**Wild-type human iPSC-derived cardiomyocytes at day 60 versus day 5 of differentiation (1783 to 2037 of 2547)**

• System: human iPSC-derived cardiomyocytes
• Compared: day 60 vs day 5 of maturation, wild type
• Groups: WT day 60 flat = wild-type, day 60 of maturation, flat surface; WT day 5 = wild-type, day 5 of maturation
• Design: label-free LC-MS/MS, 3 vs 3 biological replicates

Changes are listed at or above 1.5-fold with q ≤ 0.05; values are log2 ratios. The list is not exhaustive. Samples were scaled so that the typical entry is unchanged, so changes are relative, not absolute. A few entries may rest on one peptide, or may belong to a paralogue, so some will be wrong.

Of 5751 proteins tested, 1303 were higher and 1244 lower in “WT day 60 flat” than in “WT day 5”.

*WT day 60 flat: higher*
ZNF800 (Zinc finger protein 800) [Q2TB10]: +2.0, 2/2 agree; INTS2 (Integrator complex subunit 2) [J3KMZ7]: +2.0, 3/3 agree; KLHL22 (Kelch-like protein 22) [Q53GT1]: +2.0, 3/3 agree; SLC25A40 (Mitochondrial glutathione transporter SLC25A40) [Q8TBP6]: +2.0, 3/3 agree; TUBA4A (Tubulin alpha-4A chain) [P68366]: +2.0, 3/3 agree; ARRDC1 (Arrestin domain-containing protein 1) [Q5T371]: +2.0, 3/3 agree; MRPL49 (Large ribosomal subunit protein mL49) [Q13405]: +2.0, 3/3 agree; ARSA (Arylsulfatase A) [P15289]: +2.0, 3/3 agree; HDHD5 (Haloacid dehalogenase-like hydrolase domain-containing 5) [Q9BXW7]: +2.0, 3/3 agree; ALX1 (ALX homeobox protein 1) [Q15699]: +2.0, 2/2 agree; ZPR1 (Zinc finger protein ZPR1) [H7BZM7]: +2.0, 3/3 agree; TOM1 (Target of Myb1 membrane trafficking protein) [O60784]: +2.0, 3/3 agree; PPP1R14A (Protein phosphatase 1 regulatory subunit 14A) [Q96A00]: +2.0, 3/3 agree; POFUT2 (GDP-fucose protein O-fucosyltransferase 2) [Q9Y2G5]: +2.0, 3/3 agree; FAM114A1 (Protein NOXP20) [Q8IWE2]: +2.0, 3/3 agree; NDUFS6 (NADH dehydrogenase [ubiquinone] iron-sulfur protein 6, mitochondrial) [O75380]: +2.0, 3/3 agree; NDUFA5 (NADH dehydrogenase [ubiquinone] 1 alpha subcomplex subunit 5) [Q16718]: +2.0, 3/3 agree; ADHFE1 (Hydroxyacid-oxoacid transhydrogenase, mitochondrial) [Q8IWW8]: +2.0, 3/3 agree; FPGT-TNNI3K (FPGT-TNNI3K readthrough) [V9GXZ4]: +2.0, 3/3 agree; HIP1R (Huntingtin-interacting protein 1-related protein) [O75146]: +2.0, 3/3 agree; COL4A5 (Collagen alpha-5(IV) chain) [P29400]: +2.0, 3/3 agree; CRIP1 (Cysteine-rich protein 1) [P50238]: +2.0, 3/3 agree; PVR (Poliovirus receptor) [A0A0A0MSA9]: +2.0, 3/3 agree; LAMA5 (Laminin subunit alpha-5) [O15230]: +2.0, 3/3 agree; MARCHF5 (E3 ubiquitin-protein ligase MARCHF5) [Q9NX47]: +1.9, 3/3 agree; HSD17B10 (3-hydroxyacyl-CoA dehydrogenase type-2) [Q99714]: +1.9, 3/3 agree; RELA (Transcription factor p65) [A0A087X0W8]: +1.9, 3/3 agree; NDUFA12 (NADH dehydrogenase [ubiquinone] 1 alpha subcomplex subunit 12) [Q9UI09]: +1.9, 3/3 agree.
RPGRIP1L (Protein fantom) [H3BV03]: +1.9, 2/2 agree; DYNC1LI1 (Cytoplasmic dynein 1 light intermediate chain 1) [Q9Y6G9]: +1.9, 3/3 agree; SRCAP (Helicase SRCAP) [A0A0A0MS59]: +1.9, 3/3 agree; EXTL3 (Exostosin-like 3) [O43909]: +1.9, 3/3 agree; NDUFS7 (Complex I-20kD) [F5H5N1]: +1.9, 3/3 agree; SELENOO (Protein adenylyltransferase SelO, mitochondrial) [Q9BVL4]: +1.9, 3/3 agree; DSTYK (Dual serine/threonine and tyrosine protein kinase) [Q6XUX3]: +1.9, 3/3 agree; PON2 (Paraoxonase) [A0A0J9YXF2]: +1.9, 3/3 agree; RDH10 (Retinol dehydrogenase 10) [Q8IZV5]: +1.9, 3/3 agree; ARHGEF12 (Rho guanine nucleotide exchange factor 12) [E9PMR6]: +1.9, 3/3 agree; PBXIP1 (Pre-B-cell leukemia transcription factor-interacting protein 1) [Q96AQ6]: +1.9, 3/3 agree; COQ8A (Atypical kinase COQ8A, mitochondrial) [Q8NI60]: +1.9, 3/3 agree; PGM1 (Phosphoglucomutase-1) [P36871]: +1.9, 3/3 agree; RABEP2 (Rab GTPase-binding effector protein 2) [Q9H5N1]: +1.9, 3/3 agree; ABAT (4-aminobutyrate aminotransferase, mitochondrial) [P80404]: +1.9, 3/3 agree; BDH1 (D-beta-hydroxybutyrate dehydrogenase, mitochondrial) [Q02338]: +1.9, 3/3 agree; ITGA11 (Integrin alpha-11) [Q9UKX5]: +1.9, 3/3 agree; COQ5 (2-methoxy-6-polyprenyl-1,4-benzoquinol methylase, mitochondrial) [Q5HYK3]: +1.9, 3/3 agree; HEPH (Hephaestin) [A0A0C4DG76]: +1.9, 3/3 agree; SMTNL2 (Smoothelin-like protein 2) [Q2TAL5]: +1.9, 3/3 agree; CCDC91 (Coiled-coil domain-containing protein 91) [F5GWB1]: +1.9, 3/3 agree; TMEM205 (Transmembrane protein 205) [Q6UW68]: +1.9, 3/3 agree; VPS13B (Intermembrane lipid transfer protein VPS13B) [Q7Z7G8]: +1.9, 3/3 agree; OR1E3 (Olfactory receptor 1E3) [Q8WZA6]: +1.9, 3/3 agree; PPM1A (Protein phosphatase 1A) [P35813]: +1.9, 3/3 agree; NDUFB5 (NADH dehydrogenase [ubiquinone] 1 beta subcomplex subunit 5, mitochondrial) [O43674]: +1.9, 3/3 agree; SELENOT (Selenoprotein T) [Q6IAK0]: +1.9, 3/3 agree; MACF1 (Microtubule-actin cross-linking factor 1, isoforms 1/2/3/5) [A0A7P0MQR8]: +1.9, 3/3 agree.
ANXA3 (Annexin A3) [P12429]: +1.9, 3/3 agree; PRDX3 (Thioredoxin-dependent peroxide reductase, mitochondrial) [P30048]: +1.9, 3/3 agree; NDUFB1 (NADH dehydrogenase [ubiquinone] 1 beta subcomplex subunit 1) [O75438]: +1.9, 3/3 agree; SH3BGRL (Adapter SH3BGRL) [O75368]: +1.9, 3/3 agree; ILK (59 kDa serine/threonine-protein kinase) [A0A0A0MTH3]: +1.9, 3/3 agree; ABHD6 (Monoacylglycerol lipase ABHD6) [Q9BV23]: +1.9, 2/2 agree; ABHD10 (Palmitoyl-protein thioesterase ABHD10, mitochondrial) [Q9NUJ1]: +1.9, 3/3 agree; NRBP1 (Nuclear receptor-binding protein) [Q9UHY1]: +1.9, 3/3 agree; FER (Tyrosine-protein kinase Fer) [P16591]: +1.9, 3/3 agree; PNPO (Pyridoxine-5'-phosphate oxidase) [Q9NVS9]: +1.9, 3/3 agree; LONP1 (Lon protease homolog, mitochondrial) [K7EKE6]: +1.9, 3/3 agree; ARHGAP1 (Rho GTPase-activating protein 1) [Q07960]: +1.9, 3/3 agree; NDUFS5 (NADH dehydrogenase [ubiquinone] iron-sulfur protein 5) [O43920]: +1.9, 3/3 agree; ADI1 (Acireductone dioxygenase) [Q9BV57]: +1.9, 3/3 agree; PNPLA4 (Patatin-like phospholipase domain-containing protein 4) [P41247]: +1.9, 3/3 agree; SETD7 (Histone-lysine N-methyltransferase SETD7) [Q8WTS6]: +1.9, 3/3 agree; PHKB (Phosphorylase b kinase regulatory subunit beta) [Q93100]: +1.9, 3/3 agree; CRADD (Death domain-containing protein CRADD) [P78560]: +1.9, 3/3 agree; GRHPR (Glyoxylate reductase/hydroxypyruvate reductase) [Q9UBQ7]: +1.8, 3/3 agree; TOLLIP (Toll interacting protein, isoform CRA_b) [E7EN89]: +1.8, 3/3 agree; SAR1B (GTP-binding protein SAR1b) [D6R9R5]: +1.8, 3/3 agree; HARS2 (Histidine--tRNA ligase) [A0A2R8Y5P7]: +1.8, 3/3 agree; RAB21 (Ras-related protein Rab-21) [Q9UL25]: +1.8, 3/3 agree; SIPA1L2 (Signal-induced proliferation-associated 1-like protein 2) [A0A6Q8PFQ0]: +1.8, 3/3 agree; MAPK1 (Mitogen-activated protein kinase 1) [P28482]: +1.8, 3/3 agree; MYH14 (Myosin-14) [Q7Z406]: +1.8, 3/3 agree; GNB5 (Guanine nucleotide-binding protein subunit beta-5) [H0YNW7]: +1.8, 3/3 agree; MRPL18 (Large ribosomal subunit protein uL18m) [Q9H0U6]: +1.8, 3/3 agree.
GCAT (2-amino-3-ketobutyrate coenzyme A ligase, mitochondrial) [O75600]: +1.8, 3/3 agree; ATP13A3 (Polyamine-transporting ATPase 13A3) [Q9H7F0]: +1.8, 3/3 agree; RAB5B (Ras-related protein Rab-5B) [P61020]: +1.8, 3/3 agree; ERAP1 (Endoplasmic reticulum aminopeptidase 1) [Q9NZ08]: +1.8, 3/3 agree; GOT2 (Aspartate aminotransferase, mitochondrial) [P00505]: +1.8, 3/3 agree; MUL1 (Mitochondrial ubiquitin ligase activator of NFKB 1) [Q969V5]: +1.8, 3/3 agree; PRSS23 (Serine protease 23) [O95084]: +1.8, 3/3 agree; GNG7 (Guanine nucleotide-binding protein G(I)/G(S)/G(O) subunit gamma-7) [O60262]: +1.8, 3/3 agree; SBDS (Ribosome maturation protein SBDS) [Q9Y3A5]: +1.8, 3/3 agree; SAMM50 (Sorting and assembly machinery component 50 homolog) [Q9Y512]: +1.8, 3/3 agree; DYNC1H1 (Cytoplasmic dynein 1 heavy chain 1) [Q14204]: +1.8, 3/3 agree; ATAD3A (ATPase family AAA domain-containing protein 3A) [Q9NVI7]: +1.8, 3/3 agree; SCFD1 (Sec1 family domain-containing protein 1) [A0A7I2V5Z4]: +1.8, 3/3 agree; NDUFV2 (NADH dehydrogenase [ubiquinone] flavoprotein 2, mitochondrial) [E7EPT4]: +1.8, 3/3 agree; AAK1 (AP2-associated protein kinase 1) [Q2M2I8]: +1.8, 3/3 agree; MRPL22 (Large ribosomal subunit protein uL22m) [Q9NWU5]: +1.8, 3/3 agree; GLUD1 (Glutamate dehydrogenase 1, mitochondrial) [P00367]: +1.8, 3/3 agree; RICTOR (Rapamycin-insensitive companion of mTOR) [Q6R327]: +1.8, 3/3 agree; TMCO1 (Calcium load-activated calcium channel) [Q9UM00]: +1.8, 3/3 agree; EHD1 (EH domain-containing protein 1) [A0A024R571]: +1.8, 3/3 agree; BCKDHB (2-oxoisovalerate dehydrogenase subunit beta, mitochondrial) [P21953]: +1.8, 3/3 agree; GNB2 (Guanine nucleotide-binding protein G(I)/G(S)/G(T) subunit beta-2) [P62879]: +1.8, 3/3 agree; CHCHD3 (MICOS complex subunit MIC19) [C9JRZ6]: +1.8, 3/3 agree; INPP1 (Inositol polyphosphate 1-phosphatase) [P49441]: +1.8, 3/3 agree; CLIC4 (Chloride intracellular channel protein 4) [Q9Y696]: +1.8, 3/3 agree; KMT2C (Histone-lysine N-methyltransferase 2C) [A0A7P0T9N3]: +1.8, 3/3 agree; NDUFS1 (NADH-ubiquinone oxidoreductase 75 kDa subunit, mitochondrial) [P28331]: +1.8, 3/3 agree; NUP205 (Nuclear pore complex protein Nup205) [Q92621]: +1.8, 3/3 agree.
TFRC (Transferrin receptor protein 1) [G3V0E5]: +1.8, 3/3 agree; MTCH2 (Mitochondrial carrier homolog 2) [Q9Y6C9]: +1.7, 3/3 agree; USE1 (USE1-like protein) [G8JLK1]: +1.7, 3/3 agree; GAMT (Guanidinoacetate N-methyltransferase) [Q14353]: +1.7, 3/3 agree; ELOB (Elongin-B) [Q15370]: +1.7, 3/3 agree; MIB2 (RING-type E3 ubiquitin transferase) [H0YAM8]: +1.7, 3/3 agree; H1-0 (Histone H1.0) [P07305]: +1.7, 3/3 agree; VCL (Vinculin) [P18206]: +1.7, 3/3 agree; CRYZ (Quinone oxidoreductase) [Q08257]: +1.7, 3/3 agree; NMNAT1 (Nicotinamide/nicotinic acid mononucleotide adenylyltransferase 1) [Q9HAN9]: +1.7, 3/3 agree; CLCC1 (Chloride channel CLIC-like protein 1) [Q96S66]: +1.7, 3/3 agree; SPR (Sepiapterin reductase) [P35270]: +1.7, 3/3 agree; PTPRE (Receptor-type tyrosine-protein phosphatase epsilon) [P23469]: +1.7, 3/3 agree; DCTN4 (Dynactin subunit 4) [Q9UJW0]: +1.7, 3/3 agree; SLC25A3 (Phosphate carrier protein, mitochondrial) [F8VVM2]: +1.7, 3/3 agree.

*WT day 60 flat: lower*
CSNK2A2 (Casein kinase II subunit alpha') [P19784]: -1.5, 3/3 agree; SNRNP200 (U5 small nuclear ribonucleoprotein 200 kDa helicase) [O75643]: -1.5, 3/3 agree; ILKAP (Integrin-linked kinase-associated serine/threonine phosphatase 2C) [Q9H0C8]: -1.5, 3/3 agree; CNN2 (Calponin) [B4DDF4]: -1.5, 3/3 agree; FKBP5 (Peptidyl-prolyl cis-trans isomerase FKBP5) [Q13451]: -1.5, 3/3 agree; PPM1G (Protein phosphatase 1G) [O15355]: -1.5, 3/3 agree; N4BP2 (NEDD4-binding protein 2) [Q86UW6]: -1.5, 3/3 agree; KRT8 (Keratin, type II cytoskeletal 8) [P05787]: -1.5, 3/3 agree; ALDH18A1 (Delta-1-pyrroline-5-carboxylate synthase) [P54886]: -1.5, 3/3 agree.
HSPH1 (Heat shock protein 105 kDa) [Q92598]: -1.5, 3/3 agree; CBR1 (Carbonyl reductase [NADPH] 1) [P16152]: -1.5, 3/3 agree; IGF2BP3 (Insulin-like growth factor 2 mRNA-binding protein 3) [O00425]: -1.5, 3/3 agree; CDC27 (Cell division cycle 27, isoform CRA_c) [G5EA36]: -1.5, 3/3 agree; HDAC2 (Histone deacetylase 2) [Q92769]: -1.5, 3/3 agree; POP1 (Ribonucleases P/MRP protein subunit POP1) [Q99575]: -1.5, 3/3 agree; DKC1 (H/ACA ribonucleoprotein complex subunit DKC1) [O60832]: -1.5, 3/3 agree; F11R (Junctional adhesion molecule A) [Q9Y624]: -1.4, 3/3 agree; SFPQ (Splicing factor, proline- and glutamine-rich) [P23246]: -1.4, 3/3 agree.
PDGFRA (Platelet-derived growth factor receptor alpha) [P16234]: -1.4, 3/3 agree; NAA16 (N-alpha-acetyltransferase 16, NatA auxiliary subunit) [Q6N069]: -1.4, 3/3 agree; CDYL (Chromodomain Y-like protein) [Q9Y232]: -1.4, 3/3 agree; ANP32B (Acidic leucine-rich nuclear phosphoprotein 32 family member B) [Q92688]: -1.4, 3/3 agree; ILF3 (Interleukin enhancer-binding factor 3) [Q12906]: -1.4, 3/3 agree; CCAR1 (Cell division cycle and apoptosis regulator protein 1) [Q8IX12]: -1.4, 3/3 agree; DNAAF5 (Dynein axonemal assembly factor 5) [Q86Y56]: -1.4, 3/3 agree; RPS8 (Small ribosomal subunit protein eS8) [P62241]: -1.4, 3/3 agree; EIF3L (Eukaryotic translation initiation factor 3 subunit L) [Q9Y262]: -1.4, 3/3 agree.
GOLGB1 (Golgin subfamily B member 1) [Q14789]: -1.4, 3/3 agree; MAT2A (S-adenosylmethionine synthase isoform type-2) [P31153]: -1.4, 3/3 agree; SF3A1 (Splicing factor 3A subunit 1) [Q15459]: -1.4, 3/3 agree; SCD (Stearoyl-CoA desaturase) [O00767]: -1.4, 3/3 agree; EXOSC10 (Exosome complex component 10) [Q01780]: -1.4, 3/3 agree; SF3A2 (Splicing factor 3A subunit 2) [Q15428]: -1.4, 3/3 agree; EIF4B (Eukaryotic translation initiation factor 4B) [F8VSC7]: -1.4, 3/3 agree; U2SURP (U2 snRNP-associated SURP motif-containing protein) [E7ET15]: -1.4, 3/3 agree; KLHL7 (Kelch-like protein 7) [Q8IXQ5]: -1.4, 3/3 agree.
RRM1 (Ribonucleoside-diphosphate reductase large subunit) [P23921]: -1.4, 3/3 agree; TRIM59-IFT80 (Tripartite motif-containing protein 59) [H3BRJ5]: -1.4, 3/3 agree; POLR3A (DNA-directed RNA polymerase III subunit RPC1) [O14802]: -1.4, 3/3 agree; XRCC5 (X-ray repair cross-complementing protein 5) [P13010]: -1.4, 3/3 agree; BBX (HMG box transcription factor BBX) [Q8WY36]: -1.4, 3/3 agree; DCK (Deoxycytidine kinase) [P27707]: -1.4, 3/3 agree; DIAPH1 (Protein diaphanous homolog 1) [H9KV28]: -1.4, 3/3 agree; PAPOLA (Poly(A) polymerase alpha) [P51003]: -1.4, 3/3 agree; NAT10 (RNA cytidine acetyltransferase) [Q9H0A0]: -1.4, 3/3 agree.
SMARCE1 (SWI/SNF-related matrix-associated actin-dependent regulator of chromatin subfamily E member 1) [A0A2R8Y855]: -1.4, 3/3 agree; ANKRD28 (Serine/threonine-protein phosphatase 6 regulatory ankyrin repeat subunit A) [O15084]: -1.4, 3/3 agree; RPS15 (Small ribosomal subunit protein uS19) [P62841]: -1.4, 3/3 agree; RBM14 (RNA-binding protein 14) [Q96PK6]: -1.4, 3/3 agree; CHAF1B (Chromatin assembly factor 1 subunit B) [Q13112]: -1.4, 3/3 agree; USP7 (Ubiquitin carboxyl-terminal hydrolase 7) [Q93009]: -1.4, 3/3 agree; HNRNPC (Heterogeneous nuclear ribonucleoproteins C1/C2) [B4DY08]: -1.4, 3/3 agree; CUL4B (Cullin-4B) [A0A669KAX4]: -1.4, 3/3 agree; CWC15 (Spliceosome-associated protein CWC15 homolog) [Q9P013]: -1.4, 3/3 agree.
ZC3H18 (Zinc finger CCCH domain-containing protein 18) [Q86VM9]: -1.4, 3/3 agree; IDE (Insulin-degrading enzyme) [P14735]: -1.4, 3/3 agree; NSUN5 (28S rRNA (cytosine-C(5))-methyltransferase) [Q96P11]: -1.4, 2/2 agree; IGF2BP2 (Insulin-like growth factor 2 mRNA-binding protein 2) [Q9Y6M1]: -1.4, 3/3 agree; GTF2E2 (Transcription initiation factor IIE subunit beta) [P29084]: -1.4, 3/3 agree; ILF2 (Interleukin enhancer-binding factor 2) [Q12905]: -1.4, 3/3 agree; SPTLC1 (Serine palmitoyltransferase 1) [O15269]: -1.4, 3/3 agree; APEX1 (DNA repair nuclease/redox regulator APEX1) [P27695]: -1.4, 3/3 agree; GMPR2 (GMP reductase) [A0A087WWM4]: -1.4, 3/3 agree.
MTA1 (Metastasis-associated protein MTA1) [E7ESY4]: -1.4, 3/3 agree; NRDC (Nardilysin) [O43847]: -1.4, 3/3 agree; ITPK1 (Inositol-tetrakisphosphate 1-kinase) [Q13572]: -1.4, 3/3 agree; SRP14 (Signal recognition particle 14 kDa protein) [P37108]: -1.3, 3/3 agree; ATG4C (Cysteine protease ATG4C) [Q96DT6]: -1.3, 3/3 agree; CNN3 (Calponin-3) [Q15417]: -1.3, 3/3 agree; IGF2BP1 (Insulin-like growth factor 2 mRNA-binding protein 1) [Q9NZI8]: -1.3, 3/3 agree; FIP1L1 (Pre-mRNA 3'-end-processing factor FIP1) [Q6UN15]: -1.3, 3/3 agree; EIF3G (Eukaryotic translation initiation factor 3 subunit G) [O75821]: -1.3, 3/3 agree.
GMIP (GEM-interacting protein) [Q9P107]: -1.3, 3/3 agree; HNRNPU (Heterogeneous nuclear ribonucleoprotein U) [Q00839]: -1.3, 3/3 agree; TFIP11 (Tuftelin-interacting protein 11) [Q9UBB9]: -1.3, 3/3 agree; RBBP5 (Retinoblastoma-binding protein 5) [Q15291]: -1.3, 3/3 agree; PTK2 (Focal adhesion kinase 1) [Q05397]: -1.3, 3/3 agree; TUBB3 (Tubulin beta-3 chain) [Q13509]: -1.3, 3/3 agree; ALCAM (CD166 antigen) [Q13740]: -1.3, 3/3 agree; RAD21 (Double-strand-break repair protein rad21 homolog) [O60216]: -1.3, 3/3 agree; TBCB (Tubulin-folding cofactor B) [Q99426]: -1.3, 3/3 agree.
SPINK5 (Serine protease inhibitor Kazal-type 5) [E5RFU9]: -1.3, 3/3 agree; ZMPSTE24 (CAAX prenyl protease 1 homolog) [O75844]: -1.3, 3/3 agree; TMEM209 (Transmembrane protein 209) [Q96SK2]: -1.3, 3/3 agree; METAP2 (Methionine aminopeptidase 2) [F8VQZ7]: -1.3, 3/3 agree; SRA1 (Steroid receptor RNA activator 1) [Q9HD15]: -1.3, 3/3 agree; PHF14 (PHD finger protein 14) [O94880]: -1.3, 3/3 agree; COL6A2 (Collagen alpha-2(VI) chain) [P12110]: -1.3, 3/3 agree; ZMIZ1 (Zinc finger MIZ domain-containing protein 1) [Q9ULJ6]: -1.3, 3/3 agree; KATNA1 (Katanin p60 ATPase-containing subunit A1) [O75449]: -1.3, 3/3 agree.
TUBA1C (Tubulin alpha chain) [F5H5D3]: -1.3, 3/3 agree; SRPK2 (SRSF protein kinase 2) [P78362]: -1.3, 3/3 agree; TPR (Nucleoprotein TPR) [P12270]: -1.3, 3/3 agree; UBE2K (Ubiquitin-conjugating enzyme E2 K) [P61086]: -1.3, 3/3 agree; INTS9 (Integrator complex subunit 9) [Q9NV88]: -1.3, 3/3 agree; HNRNPA0 (Heterogeneous nuclear ribonucleoprotein A0) [Q13151]: -1.3, 3/3 agree; SYMPK (Symplekin) [Q92797]: -1.3, 3/3 agree; CAPRIN1 (Caprin-1) [Q14444]: -1.3, 3/3 agree; ALYREF (THO complex subunit 4) [E9PB61]: -1.3, 3/3 agree.
CELF1 (CUG triplet repeat, RNA binding protein 1, isoform CRA_c) [G5EA30]: -1.3, 3/3 agree; OGFOD1 (Prolyl 3-hydroxylase OGFOD1) [Q8N543]: -1.3, 3/3 agree; RPA3 (Replication protein A 14 kDa subunit) [P35244]: -1.3, 3/3 agree; CDC73 (Parafibromin) [A0A2R8YHB3]: -1.3, 3/3 agree; PPIB (Peptidyl-prolyl cis-trans isomerase B) [A0A7P0Z497]: -1.3, 3/3 agree; NUDCD1 (NudC domain-containing protein 1) [Q96RS6]: -1.3, 3/3 agree; TPM4 (Tropomyosin alpha-4 chain) [P67936]: -1.3, 3/3 agree; CORO1B (Coronin-1B) [Q9BR76]: -1.3, 3/3 agree; RBMX (RNA-binding motif protein, X chromosome) [H3BT71]: -1.3, 3/3 agree.
SUDS3 (Sin3 histone deacetylase corepressor complex component SDS3) [Q9H7L9]: -1.3, 3/3 agree; THRAP3 (Thyroid hormone receptor-associated protein 3) [Q9Y2W1]: -1.3, 3/3 agree; MAD1L1 (Mitotic spindle assembly checkpoint protein MAD1) [Q9Y6D9]: -1.2, 3/3 agree; SRSF3 (Serine/arginine-rich-splicing factor 3) [A0A087X2D0]: -1.2, 3/3 agree; RELCH (RAB11-binding protein RELCH) [A0A2R8Y566]: -1.2, 3/3 agree; CKB (Creatine kinase B-type) [P12277]: -1.2, 3/3 agree; PLCG1 (1-phosphatidylinositol 4,5-bisphosphate phosphodiesterase gamma-1) [P19174]: -1.2, 3/3 agree; SMC1A (Structural maintenance of chromosomes protein 1A) [Q14683]: -1.2, 3/3 agree; DDX23 (Probable ATP-dependent RNA helicase DDX23) [Q9BUQ8]: -1.2, 3/3 agree.
BUB3 (Mitotic checkpoint protein BUB3) [O43684]: -1.2, 3/3 agree; CORO1C (Coronin-1C) [Q9ULV4]: -1.2, 3/3 agree; DNAJB1 (DnaJ homolog subfamily B member 1) [A0A7I2V3K7]: -1.2, 3/3 agree; RFX3 (Transcription factor RFX3) [P48380]: -1.2, 2/2 agree; RPP38 (Ribonuclease P protein subunit p38) [Q5VUC3]: -1.2, 3/3 agree; NXF1 (Nuclear RNA export factor 1) [Q9UBU9]: -1.2, 3/3 agree; H3BNC9 (40S ribosomal protein S17): -1.2, 3/3 agree; RBM12 (RNA-binding protein 12) [Q9NTZ6]: -1.2, 3/3 agree; GAR1 (H/ACA ribonucleoprotein complex subunit 1) [Q9NY12]: -1.2, 3/3 agree.
RPS18 (Small ribosomal subunit protein uS13) [P62269]: -1.2, 3/3 agree; RTF1 (RNA polymerase-associated protein RTF1 homolog) [Q92541]: -1.2, 3/3 agree.